**NEAT1-bound proteins in nuclei of Nutlin-3a-treated human MCF7 cells, NEAT1 probe versus control lncRNA probe**

Nutlin-3a blocks the binding of MDM2 to p53, which stabilizes and activates p53. NEAT1 is a direct p53 target gene. The Integrator complex is known for processing non-polyadenylated RNA 3' ends. This study found that it also promotes 3'-end processing of polyadenylated NEAT1_1, which restrains the long paraspeckle-forming NEAT1_2 isoform. After Nutlin-3a treatment, MCF7 breast cancer cells were UV-crosslinked and endogenous NEAT1 was purified from nuclear lysates with biotinylated probes against its 5' region. These pull-downs were compared with pull-downs using probes against the unrelated lncRNA LINC00698.

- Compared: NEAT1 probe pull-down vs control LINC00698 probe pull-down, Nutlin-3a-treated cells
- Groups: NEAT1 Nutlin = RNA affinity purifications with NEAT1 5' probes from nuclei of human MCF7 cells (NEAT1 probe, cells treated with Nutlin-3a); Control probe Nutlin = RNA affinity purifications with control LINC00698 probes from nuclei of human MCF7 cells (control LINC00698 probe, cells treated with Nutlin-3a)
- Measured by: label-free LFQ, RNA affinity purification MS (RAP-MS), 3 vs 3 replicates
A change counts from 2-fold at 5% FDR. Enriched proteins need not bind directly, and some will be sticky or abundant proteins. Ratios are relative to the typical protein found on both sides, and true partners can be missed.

Of 1077 proteins tested, 15 were enriched.

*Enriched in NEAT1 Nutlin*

| gene | protein id | name | fold change | replicates agreeing |
| --- | --- | --- | --- | --- |
| FBXO11 | Q86XK2 | F-box only protein 11 | 9.7x | 3/3 |
| CSTF2T | Q9H0L4 | Cleavage stimulation factor subunit 2 tau variant | 8.1x | 3/3 |
| CSTF1 | Q05048 | Cleavage stimulation factor subunit 1 | 7.2x | 3/3 |
| CSTF3 | Q12996 | Cleavage stimulation factor subunit 3 | 6.5x | 3/3 |
| CSTF2 | P33240 | Cleavage stimulation factor subunit 2 | 5.7x | 3/3 |
| RBM14 | Q96PK6 | RNA-binding protein 14 | 4.2x | 3/3 |
| WRN | Q14191 | Bifunctional 3'-5' exonuclease/ATP-dependent helicase WRN | 3.9x | 3/3 |
| INIP | Q9NRY2 | SOSS complex subunit C | 3x | 3/3 |
| XRCC5 | P13010 | X-ray repair cross-complementing protein 5 | 2.9x | 3/3 |
| HNRNPK | P61978 | Heterogeneous nuclear ribonucleoprotein K | 2.9x | 3/3 |
| FAM120A | Q9NZB2 | Constitutive coactivator of PPAR-gamma-like protein 1 | 2.8x | 3/3 |
| INTS3 | Q68E01 | Integrator complex subunit 3 | 2.7x | 3/3 |
| XRCC6 | P12956 | X-ray repair cross-complementing protein 6 | 2.6x | 3/3 |
| PDCD11 | Q14690 | Protein RRP5 homolog | 2.6x | 3/3 |
| CUL1 | Q13616 | Cullin-1 | 2.4x | 3/3 |

The whole cleavage stimulation factor complex is enriched: CSTF1, CSTF2, CSTF2T and CSTF3. Alongside it come the paraspeckle proteins RBM14 and HNRNPK and the Integrator subunit INTS3. Several DNA-repair factors also appear, including the Ku heterodimer (XRCC5 and XRCC6), WRN and the SOSS subunit INIP.